Sulfate transport system permease protein CysW (cysW) in Escherichia coli

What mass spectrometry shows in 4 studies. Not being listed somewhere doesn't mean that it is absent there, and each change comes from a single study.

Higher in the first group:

editing-deficient IleRS vs wild-type IleRS, both with clpB deletion and valine added [Escherichia coli K-12 cells]: 1.9x (n=4)
valine added vs no addition, editing-deficient IleRS with clpB deletion [Escherichia coli K-12 cells]: 1.8x (n=4)
valine added vs no addition, editing-deficient IleRS [Escherichia coli K-12 cells]: 1.8x (n=4)
hfq deletion vs wild type [Escherichia coli K-12 MG1655 cells grown in Gutnick minimal medium and nitrogen-starved for 24 h]: 1.4x (n=3)

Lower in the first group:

fur deletion vs wild type, anaerobic growth [uropathogenic Escherichia coli CFT073 cells grown in MOPS glucose minimal medium]: 2.3x (n=3)
fur ryhB double deletion vs wild type, anaerobic growth [uropathogenic Escherichia coli CFT073 cells grown in MOPS glucose minimal medium]: 4x (n=3)

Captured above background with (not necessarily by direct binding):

Cysto-33 probe pull-down vs DMSO control [Escherichia coli M6 mutant cells]: 2.2x (n=4)